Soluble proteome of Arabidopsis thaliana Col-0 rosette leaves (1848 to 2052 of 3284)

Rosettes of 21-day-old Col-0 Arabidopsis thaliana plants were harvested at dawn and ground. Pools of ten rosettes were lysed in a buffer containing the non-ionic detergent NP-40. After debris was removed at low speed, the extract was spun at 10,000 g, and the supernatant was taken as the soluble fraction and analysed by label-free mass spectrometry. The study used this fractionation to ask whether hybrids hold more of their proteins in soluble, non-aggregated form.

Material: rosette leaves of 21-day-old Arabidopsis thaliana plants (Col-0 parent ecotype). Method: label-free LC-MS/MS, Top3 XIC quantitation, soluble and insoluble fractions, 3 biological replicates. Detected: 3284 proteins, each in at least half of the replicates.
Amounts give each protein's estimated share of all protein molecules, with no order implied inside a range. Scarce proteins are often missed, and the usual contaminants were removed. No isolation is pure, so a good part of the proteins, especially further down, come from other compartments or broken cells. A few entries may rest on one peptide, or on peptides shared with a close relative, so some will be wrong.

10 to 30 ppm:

| Gene name | Accession | Protein name | Usual location |
| --- | --- | --- | --- |
| AARE | Q84LM4 | Acylamino-acid-releasing enzyme | cytoplasm and nucleus |
| ABC1K3 | Q9MA15 | Protein ACTIVITY OF BC1 COMPLEX KINASE 3, chloroplastic | plastid and chloroplast |
| ABCC14 | Q9LZJ5 | ABC transporter C family member 14 | membrane |
| ABCG22 | Q93YS4 | ABC transporter G family member 22 | membrane |
| ACT2 | Q96292 | Actin-2 | cytoplasm and cytoskeleton |
| AGAL1 | Q9FT97 | Alpha-galactosidase 1 | secreted and cell wall |
| AGAL2 | Q8RX86 | Alpha-galactosidase 2 | secreted and cell wall |
| AHASS2 | Q9FFF4 | Acetolactate synthase small subunit 2, chloroplastic | plastid and chloroplast |
| AK2 | O23653 | Aspartokinase 2, chloroplastic | plastid and chloroplast |
| ALDH10A9 | Q9STS1 | Aminoaldehyde dehydrogenase ALDH10A9, peroxisomal | peroxisome |
| ALDH7B4 | Q9SYG7 | Aldehyde dehydrogenase family 7 member B4 |  |
| AP2M | O23140 | AP-2 complex subunit mu | cell membrane and membrane |
| AP4M | Q9SB50 | AP-4 complex subunit mu | Golgi and membrane |
| APF2 | Q9LNJ3 | Aspartyl protease family protein 2 |  |
| ARC6 | Q9FIG9 | Protein ACCUMULATION AND REPLICATION OF CHLOROPLASTS 6, chloroplastic | plastid and chloroplast |
| ASD1 | Q9SG80 | Alpha-L-arabinofuranosidase 1 | secreted and extracellular space |
| At1g03400 | Q94A78 | 1-aminocyclopropane-1-carboxylate oxidase homolog 4 |  |
| At1g64710 | Q8VZ49 | Alcohol dehydrogenase-like 4 | cytoplasm |
| At1g77060 | O49290 | Carboxyvinyl-carboxyphosphonate phosphorylmutase, chloroplastic | plastid and chloroplast |
| At1g77710 | Q9CA23 | Ubiquitin-fold modifier 1 |  |
| At2g20280 | Q9SK74 | Zinc finger CCCH domain-containing protein 21 |  |
| At2g30620 | P26569 | Histone H1.2 | nucleus and chromosome |
| At2g34160 | O22969 | Uncharacterized protein At2g34160 |  |
| At2g37500 | Q9ZUR7 | Arginine biosynthesis bifunctional protein ArgJ, chloroplastic | plastid and chloroplast |
| At3g02880 | Q9M8T0 | Probable inactive receptor kinase At3g02880 | membrane |
| At3g23300 | Q8H118 | Probable methyltransferase PMT1 | Golgi |
| At4g26390 | O65595 | Probable pyruvate kinase, cytosolic isozyme | cytoplasm and cytosol |
| At4g26910 | Q8H107 | Dihydrolipoyllysine-residue succinyltransferase component of 2-oxoglutarate dehydrogenase complex 2, mitochondrial | mitochondrion |
| At4g27130 | P41568 | Protein translation factor SUI1 homolog 1 |  |
| At4g31480 | Q9SV21 | Coatomer subunit beta-1 | cytoplasm and Golgi |
| At4g34215 | Q8L9J9 | Probable carbohydrate esterase At4g34215 |  |
| At5g47570 | Q9FGK0 | NADH dehydrogenase [ubiquinone] 1 beta subcomplex subunit 8, mitochondrial | mitochondrion |
| At5g53140 | Q94AT1 | Probable protein phosphatase 2C 76 |  |
| AXR4 | Q9FZ33 | Protein AUXIN RESPONSE 4 | endoplasmic reticulum |
| BCAT5 | Q9FYA6 | Branched-chain-amino-acid aminotransferase 5, chloroplastic | plastid and chloroplast |
| BIG2 | Q9LZX8 | Brefeldin A-inhibited guanine nucleotide-exchange protein 2 | cytoplasm and cytosol |
| BIG3 | Q9LPC5 | Brefeldin A-inhibited guanine nucleotide-exchange protein 3 | cytoplasm and cytosol |
| BSK1 | Q944A7 | Serine/threonine-protein kinase BSK1 | cell membrane |
| CALS12 | Q9ZT82 | Callose synthase 12 | cell membrane |
| CAR10 | Q9ZVF1 | Protein C2-DOMAIN ABA-RELATED 10 | cell membrane and nucleus |
| CBSDUF1 | Q67XQ0 | DUF21 domain-containing protein At4g14240 | membrane |
| CER26 | Q9SVM9 | Protein ECERIFERUM 26 | cytoplasm and cytosol |
| CESA6 | Q94JQ6 | Cellulose synthase A catalytic subunit 6 [UDP-forming] | cell membrane |
| CHMP1B | Q9SSM4 | ESCRT-related protein CHMP1B | cytoplasm and endosome membrane |
| CIPK26 | Q84VQ3 | CBL-interacting serine/threonine-protein kinase 26 | cell membrane |
| CLC-A | P92941 | Chloride channel protein CLC-a | membrane |
| CLPD | P42762 | Chaperone protein ClpD, chloroplastic | plastid and chloroplast |
| CPN60B3 | C0Z361 | Chaperonin 60 subunit beta 3, chloroplastic | plastid and chloroplast |
| CRK9 | O65469 | Putative cysteine-rich receptor-like protein kinase 9 | secreted |
| CRL | Q9FI46 | Chromophore lyase CRL, chloroplastic | plastid and chloroplast |
| CSN3 | Q8W575 | COP9 signalosome complex subunit 3 | cytoplasm and nucleus |
| CSN7 | Q94JU3 | COP9 signalosome complex subunit 7 | cytoplasm and nucleus |
| CUTA | P93009 | Protein CutA, chloroplastic | plastid and chloroplast |
| CYP18-2 | Q9SIH1 | Peptidyl-prolyl cis-trans isomerase CYP18-2 | cytoplasm |
| CYSD1 | Q9S6Z7 | Bifunctional L-3-cyanoalanine synthase/cysteine synthase D1 | cytoplasm |
| DAPB3 | Q9FJ82 | Dihydrodipicolinate reductase-like protein CRR1, chloroplastic | plastid and chloroplast |
| DHAR2 | Q9FRL8 | Glutathione S-transferase DHAR2 | cytoplasm and cytosol |
| DSK2B | Q9SII8 | Ubiquitin domain-containing protein DSK2b | nucleus and cytoplasm |
| DUT | Q9STG6 | Deoxyuridine 5'-triphosphate nucleotidohydrolase |  |
| E1-BETA-2 | O64688 | Pyruvate dehydrogenase E1 component subunit beta-3, chloroplastic | plastid and chloroplast |
| EMB2768 | Q9M876 | Tyrosine--tRNA ligase, chloroplastic/mitochondrial | plastid and chloroplast |
| ENODL13 | Q8LC95 | Early nodulin-like protein 13 | cell membrane |
| ERD3 | Q94II3 | Probable methyltransferase PMT21 | endoplasmic reticulum |
| ERF1-1 | Q39097 | Eukaryotic peptide chain release factor subunit 1-1 | cytoplasm |
| EXO70A1 | Q9LZD3 | Exocyst complex component EXO70A1 | cytoplasm and cytosol |
| FKBP16-1 | Q944B0 | Peptidyl-prolyl cis-trans isomerase FKBP16-1, chloroplastic | plastid and chloroplast |
| FLS1 | Q96330 | Flavonol synthase/flavanone 3-hydroxylase | cytoplasm and nucleus |
| FPS1 | Q09152 | Farnesyl pyrophosphate synthase 1, mitochondrial | mitochondrion and cytoplasm |
| FTSHI4 | F4KF14 | Probable inactive ATP-dependent zinc metalloprotease FTSHI 4, chloroplastic | plastid and chloroplast |
| GAMMA-ADR | Q84K16 | AP-1 complex subunit gamma-1 | Golgi and cytoplasmic vesicle |
| GAUT8 | Q9LSG3 | Galacturonosyltransferase 8 | Golgi |
| GDH2 | Q38946 | Glutamate dehydrogenase 2 | mitochondrion |
| GGCT2;3 | Q84QC1 | Gamma-glutamylcyclotransferase 2-3 | cytoplasm |
| GLN1-3 | Q9LVI8 | Glutamine synthetase cytosolic isozyme 1-3 | cytoplasm |
| GPAT4 | Q9LMM0 | Glycerol-3-phosphate 2-O-acyltransferase 4 | membrane |
| HDT2 | Q56WH4 | Histone deacetylase HDT2 | nucleus and nucleolus |
| HISN6B | P0DI07 | Histidinol-phosphate aminotransferase 2, chloroplastic | plastid and chloroplast |
| HLB1 | Q9FHY8 | Protein HLB1 | cytoplasm and endomembrane system |
| HMA1 | Q9M3H5 | Probable cadmium/zinc-transporting ATPase HMA1, chloroplastic | plastid and chloroplast |
| HMGS | P54873 | Hydroxymethylglutaryl-CoA synthase |  |
| HSP70-14 | Q9S7C0 | Heat shock 70 kDa protein 14 | cytoplasm and nucleus |
| IDH2 | P93032 | Isocitrate dehydrogenase [NAD] regulatory subunit 2, mitochondrial | mitochondrion |
| IPP2 | Q42553 | Isopentenyl-diphosphate Delta-isomerase II, chloroplastic | plastid and chloroplast |
| ISE2 | B9DFG3 | DExH-box ATP-dependent RNA helicase DExH15 chloroplastic | plastid and chloroplast |
| ISU1 | O49627 | Iron-sulfur cluster assembly protein 1 | mitochondrion and cytoplasm |
| LARP1A | Q940X9 | La-related protein 1A | cytoplasm and p-body |
| LSM5 | Q9FKB0 | Sm-like protein LSM5 | cytoplasm and nucleus |
| LTO1 | Q8L540 | Thiol-disulfide oxidoreductase LTO1 | plastid and chloroplast |
| MBF1B | Q9LXT3 | Multiprotein-bridging factor 1b | nucleus and nucleolus |
| MRS2-11 | Q058N4 | Magnesium transporter MRS2-11, chloroplastic | plastid and chloroplast |
| NAI2 | Q9LSB4 | TSA1-like protein | endoplasmic reticulum |
| ndhJ | P56754 | NAD(P)H-quinone oxidoreductase subunit J, chloroplastic | plastid and chloroplast |
| OEP80 | Q9C5J8 | Outer envelope protein 80, chloroplastic | plastid and chloroplast |
| ORP3B | Q9SR33 | Oxysterol-binding protein-related protein 3B |  |
| PAA2 | O81147 | Proteasome subunit alpha type-6-B | cytoplasm and nucleus |
| PAE1 | O81149 | Proteasome subunit alpha type-5-A | cytoplasm and nucleus |
| PBD2 | O24633 | Proteasome subunit beta type-2-B | cytoplasm and nucleus |
| PDF1A | Q9FV53 | Peptide deformylase 1A, chloroplastic/mitochondrial | plastid and chloroplast |
| PDF2.3 | Q9ZUL7 | Defensin-like protein 1 | secreted |
| PDR2 | Q9LT02 | Probable manganese-transporting ATPase PDR2 | endoplasmic reticulum |
| PEX11B | Q9STY0 | Peroxisomal membrane protein 11B | peroxisome |
| PGDH3 | Q9LT69 | D-3-phosphoglycerate dehydrogenase 3, chloroplastic | plastid and chloroplast |
| PIN3 | Q9S7Z8 | Auxin efflux carrier component 3 | cell membrane |
| PLDDELTA | Q9C5Y0 | Phospholipase D delta | cell membrane |
| PME44 | Q9SMY7 | Probable pectinesterase/pectinesterase inhibitor 44 | secreted and cell wall |
| PRA1B1 | Q9LYN0 | PRA1 family protein B1 | endosome membrane |
| PRMT14 | A3KPF2 | Probable histone-arginine methyltransferase 1.4 | nucleus and cytoplasm |
| PTAC12 | F4IHY7 | Protein PLASTID TRANSCRIPTIONALLY ACTIVE 12, chloroplastic | plastid and chloroplast |
| PTAC14 | Q84JF5 | Protein PLASTID TRANSCRIPTIONALLY ACTIVE 14 | plastid and chloroplast |
| PURA1 | Q9SKZ1 | Transcription factor Pur-alpha 1 | nucleus |
| PUX4 | Q8RWU7 | Plant UBX domain-containing protein 4 |  |
| PYR1 | O49686 | Abscisic acid receptor PYR1 | cytoplasm and cytosol |
| RABD2C | Q9SEH3 | Ras-related protein RABD2c | cell membrane and Golgi |
| RAD23C | Q84L31 | Ubiquitin receptor RAD23c | nucleus and cytoplasm |
| RANBP1B | Q8RWG8 | Ran-binding protein 1 homolog b | nucleus and nuclear pore complex |
| RH12 | Q9M2E0 | DEAD-box ATP-dependent RNA helicase 12 | cytoplasm and p-body |
| RH14 | Q8H136 | DEAD-box ATP-dependent RNA helicase 14 | nucleus |
| RIBA1 | P47924 | Bifunctional riboflavin biosynthesis protein RIBA 1, chloroplastic | plastid and chloroplast |
| RIBA2 | Q6NLQ7 | Monofunctional riboflavin biosynthesis protein RIBA 2, chloroplastic | plastid and chloroplast |
| RKL1 | Q9LP77 | Probable inactive receptor kinase At1g48480 | cell membrane |
| RNS2 | P42814 | Ribonuclease 2 |  |
| RNU1 | Q42404 | U1 small nuclear ribonucleoprotein 70 kDa | nucleus and nucleoplasm |
| rpl22 | P56795 | Large ribosomal subunit protein uL22c | plastid and chloroplast |
| RPL8C | Q42064 | Large ribosomal subunit protein uL2x |  |
| RPS14C | P42036 | Small ribosomal subunit protein uS11x | cytoplasm |
| RPS4B | P49204 | Small ribosomal subunit protein eS4y | cytoplasm |
| RUB1 | Q9SHE7 | Ubiquitin-NEDD8-like protein RUB1 | cytoplasm and nucleus |
| SAP130B | P0DKL6 | Spliceosome-associated protein 130 B | nucleus |
| SCPL26 | Q9ZQQ0 | Serine carboxypeptidase-like 26 | secreted |
| SDP6 | Q9SS48 | Glycerol-3-phosphate dehydrogenase SDP6, mitochondrial | mitochondrion |
| SEC24B | Q9M291 | Protein transport protein SEC24 B | cytoplasmic vesicle and copii-coated vesicle membrane |
| SEC8 | Q93YU5 | Exocyst complex component SEC8 | cytoplasm and cytosol |
| SNX1 | Q9FG38 | Sorting nexin 1 | cytoplasm and endosome membrane |
| SQD2 | Q8S4F6 | Sulfoquinovosyl transferase SQD2 | plastid and chloroplast |
| SS3 | F4IAG2 | Starch synthase 3, chloroplastic/amyloplastic | plastid and chloroplast |
| SSU3 | Q9LYT7 | 3-isopropylmalate dehydratase small subunit 3 | plastid and chloroplast |
| TIM10 | Q9ZW33 | Mitochondrial import inner membrane translocase subunit TIM10 | mitochondrion |
| TIM13 | Q9XH48 | Mitochondrial import inner membrane translocase subunit TIM13 | mitochondrion |
| TMN11 | Q9FYQ8 | Transmembrane 9 superfamily member 11 | endosome membrane and Golgi |
| TMN8 | F4KIB2 | Transmembrane 9 superfamily member 8 | endosome membrane and Golgi |
| TOM2A | Q9C5W7 | Tobamovirus multiplication protein 2A | vacuole |
| TRM112A | Q8LFJ5 | Multifunctional methyltransferase subunit TRM112 homolog A |  |
| UBC35 | Q94A97 | Ubiquitin-conjugating enzyme E2 35 |  |
| UGT78D2 | Q9LFJ8 | Flavonol 3-O-glucosyltransferase |  |
| UPF1 | Q9FJR0 | Regulator of nonsense transcripts 1 homolog | cytoplasm and p-body |
| VTI11 | Q9SEL6 | Vesicle transport v-SNARE 11 | Golgi and prevacuolar compartment membrane |
| WCRKC1 | Q9FG36 | Thioredoxin-like 3-1, chloroplastic | plastid and chloroplast |
| WCRKC2 | Q8VZT6 | Thioredoxin-like 3-2, chloroplastic | plastid and chloroplast |
| WHY1 | Q9M9S3 | Single-stranded DNA-binding protein WHY1, chloroplastic | plastid and chloroplast |
| XPO1 | Q9SMV6 | Protein EXPORTIN 1A | nucleus and nuclear pore complex |
| XXT2 | O22775 | Xyloglucan 6-xylosyltransferase 2 | Golgi |
| ycf3 | P61843 | Photosystem I assembly protein Ycf3 | plastid and chloroplast |

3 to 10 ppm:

| Gene | Protein id | Description | Usual location |
| --- | --- | --- | --- |
| ABCB29 | Q9LZB8 | ABC transporter B family member 29, chloroplastic | plastid and chloroplast |
| At4g33640 | Q8LBN7 | Costars family protein At4g33640 |  |
| At5g56260 | Q9FH13 | Putative 4-hydroxy-4-methyl-2-oxoglutarate aldolase 3 |  |
| At5g58090 | Q93Z08 | Glucan endo-1,3-beta-glucosidase 6 | cell membrane |
| B''BETA | Q5QIT3 | Serine/threonine protein phosphatase 2A regulatory subunit B''beta |  |
| CB5LP | O22704 | Cytochrome B5-like protein | membrane |
| CCB1 | Q9LSE4 | Protein COFACTOR ASSEMBLY OF COMPLEX C SUBUNIT B CCB1, chloroplastic | plastid and chloroplast |
| CHI3 | Q8VZW3 | Probable chalcone--flavanone isomerase 3 |  |
| CHY1 | Q9LKJ1 | 3-hydroxyisobutyryl-CoA hydrolase 1 | peroxisome |
| CLH1 | O22527 | Chlorophyllase-1 | cytoplasm and cytosol |
| COB | Q94KT8 | Protein COBRA | lateral cell membrane |
| CSN1 | P45432 | COP9 signalosome complex subunit 1 | cytoplasm and nucleus |
| CSP4 | Q38896 | Cold shock domain-containing protein 4 | cytoplasm and nucleus |
| DCL | Q9C642 | Protein DCL homolog, chloroplastic | plastid and chloroplast |
| FACT | Q9FFQ7 | Fatty alcohol:caffeoyl-CoA acyltransferase |  |
| FLR1 | Q9LH52 | Leucine-rich repeat protein FLOR 1 | cytoplasm and nucleus |
| FOLD4 | O65271 | Bifunctional protein FolD 4, chloroplastic | plastid and chloroplast |
| HEXO3 | Q8L7S6 | Beta-hexosaminidase 3 | cell membrane |
| HSP70-2 | P22954 | Heat shock 70 kDa protein 2 | cytoplasm and cytosol |
| HXK2 | P93834 | Hexokinase-2 | mitochondrion |
| IF3-4 | Q94B52 | Translation initiation factor IF3-4, chloroplastic | plastid and chloroplast |
| IGMT4 | Q9LPU8 | Indole glucosinolate O-methyltransferase 4 |  |
| JMJ30 | Q8RWR1 | Lysine-specific demethylase JMJ30 | nucleus and cytoplasm |
| LARP6B | O80567 | La-related protein 6B | nucleus |
| LTPG13 | O64864 | Non-specific lipid transfer protein GPI-anchored 13 | cell membrane |
| MSSP1 | Q96290 | Monosaccharide-sensing protein 1 | vacuole |
| NRPB2 | P38420 | DNA-directed RNA polymerase II subunit 2 | nucleus |
| PAD2 | O24616 | Proteasome subunit alpha type-7-B | cytoplasm and nucleus |
| PAE11 | Q9FH82 | Pectin acetylesterase 11 | secreted and cell wall |
| PAE12 | Q9SFF6 | Pectin acetylesterase 12 | secreted and cell wall |
| PAPP5 | Q84XU2 | Serine/threonine-protein phosphatase 5 | endoplasmic reticulum and nucleus |
| PFD3 | P57741 | Prefoldin subunit 3 | cytoplasm and nucleus |
| PME1 | Q43867 | Pectinesterase 1 | secreted and cell wall |
| POLD2 | O48520 | DNA polymerase delta small subunit | nucleus |
| PRIN2 | Q9XIK0 | Protein PLASTID REDOX INSENSITIVE 2, chloroplastic | plastid and chloroplast |
| RABA2C | Q96283 | Ras-related protein RABA2c | endosome membrane and Golgi |
| RPN8A | O24412 | 26S proteasome non-ATPase regulatory subunit 7 homolog A |  |
| RTNLB3 | Q9SH59 | Reticulon-like protein B3 | endoplasmic reticulum and vacuole |
| SBT1.3 | Q9FLI4 | Subtilisin-like protease SBT1.3 | secreted |
| SBT3.13 | Q8GUK4 | Subtilisin-like protease SBT3.13 | secreted |
| SCAMP3 | Q9M5P2 | Secretory carrier-associated membrane protein 3 | cell membrane and cytoplasmic vesicle |
| SDRA | Q9S9W2 | Short-chain dehydrogenase/reductase SDRA | peroxisome |
| SKP1A | Q39255 | SKP1-like protein 1A | nucleus and cytoplasm |
| SMD1B | Q9SY09 | Small nuclear ribonucleoprotein SmD1b | nucleus and nucleolus |
| SPS2 | Q76FS5 | Solanesyl diphosphate synthase 2, chloroplastic | plastid and chloroplast |
| TIM9 | Q9XGX9 | Mitochondrial import inner membrane translocase subunit TIM9 | mitochondrion |
| TMN7 | Q9LIC2 | Transmembrane 9 superfamily member 7 | endosome membrane and Golgi |
| TOC34 | Q38906 | Translocase of chloroplast 34, chloroplastic | plastid and chloroplast |
| TOM20-3 | P82874 | Mitochondrial import receptor subunit TOM20-3 | mitochondrion |
| TPL | Q94AI7 | Protein TOPLESS | nucleus |
| UBC1 | P25865 | Ubiquitin-conjugating enzyme E2 1 |  |
| UGGT | Q0WL80 | UDP-glucose:glycoprotein glucosyltransferase | endoplasmic reticulum |
| VTE6 | Q9SYM0 | Protein VTE6, chloroplastic | plastid and chloroplast |